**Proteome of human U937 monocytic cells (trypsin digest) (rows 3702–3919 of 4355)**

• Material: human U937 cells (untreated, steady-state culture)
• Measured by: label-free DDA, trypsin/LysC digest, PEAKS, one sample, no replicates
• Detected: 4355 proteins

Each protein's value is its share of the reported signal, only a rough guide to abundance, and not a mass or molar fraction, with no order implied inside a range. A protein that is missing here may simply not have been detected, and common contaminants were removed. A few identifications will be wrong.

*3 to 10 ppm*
• AAMP
• ABL2
• ACBD6
• ANKRD52
• AP5B1
• AP5S1
• AP5Z1
• ARFGAP1
• ARK2N
• ASAP1
• ASF1B
• ATAD1
• ATF7
• ATG16L1
• ATG5
• ATG9A
• ATP1B1
• ATP5IF1
• ATP6V0A2
• AZI2
• BAK1
• BCL7C
• BLOC1S2
• BRD2
• C11orf68
• C5orf22
• C7orf25
• CASKIN1
• CASP1
• CASP6
• CBLL1
• CCND3
• CD70
• CDC40
• CDK11B
• CHMP1B
• CLEC5A
• CLIP2
• CNOT6L
• COMMD7
• COQ7
• CPQ
• DCAF8
• DCP1A
• DCTN5
• DDX31
• DDX51
• DENND4A
• DEPTOR
• DNMT1
• DPP8
• DSCC1
• DSN1
• DTX3L
• DVL2
• DXO
• DYSF
• EBAG9
• ECM1
• EDEM2
• EHBP1L1
• EIF1AX
• EIF2AK4
• ENO3
• ERCC1
• ERGIC2
• ERO1B
• FAM120C
• FAM171A2
• FAM3A
• FCF1
• FLVCR1
• GALNT7
• GNE
• GPAT4
• GSKIP
• GTF2H3
• HJURP
• HSPG2
• HYI
• IFT20
• IL1RAP
• IL27RA
• INTS12
• INTS5
• ITFG2
• KAT8
• KMT2D
• LCOR
• LDAH
• LDLRAP1
• LEMD3
• LPGAT1
• LRIF1
• LRRC41
• MARS2
• MCEMP1
• MED26
• MED29
• MFN2
• MIA3
• MOB4
• MPZL1
• MRPL21
• MRPL52
• MRPS28
• MTA3
• MTOR
• MYC
• MZT2B
• NADK2
• NCR3LG1
• NDUFS4
• NDUFS7
• NEDD1
• NEU1
• NGRN
• NOP9
• NOPCHAP1
• NRDE2
• NT5DC3
• PAG1
• PAK1
• PAN3
• PARP2
• PCBD1
• PCYOX1
• PDCL
• PEAK1
• PHF2
• PI4KA
• PIR
• PLBD2
• POLR1C
• POP7
• PPIG
• PRKAR2B
• PTPN9
• PTPRR
• QSOX2
• RALBP1
• RALGAPA2
• RANBP9
• RBM19
• RBM38
• RBM7
• RIC8A
• RRP36
• RUSC1
• SCARB2
• SCP2
• SDSL
• SELENOK
• SETD1A
• SIKE1
• SIRT6
• SKI
• SLC20A2
• SLC30A7
• SLCO4A1
• SOWAHD
• SPRYD7
• SRD5A3
• SSH3
• STAU2
• STK17B
• SUN1
• TAOK1
• TATDN2
• TBK1
• TCF25
• TFB2M
• TICRR
• TLK1
• TMEM126A
• TNS2
• TOP3B
• TPMT
• TPRKB
• TRAPPC8
• TRPC4AP
• TRUB2
• TSG101
• TSNARE1
• UBIAD1
• UBOX5
• USE1
• USP34
• UTP23
• UVRAG
• VAV3
• VPS26C
• WDR62
• XPC
• XYLB
• ZC3H14
• ZDHHC5
• ZFPL1
• ZHX1
• ZKSCAN1
• ZMIZ1
• ZNF185
• ZNF24
• ZNF280D
• ZNF609
• ZNF646
• ZNHIT2

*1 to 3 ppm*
• CRTC3
• DGCR8
• EEF1AKMT1
• GALT
• NMNAT1
• PLAU
• PNKD
• POGLUT3
• PTER
• SLC26A6
• SPAG5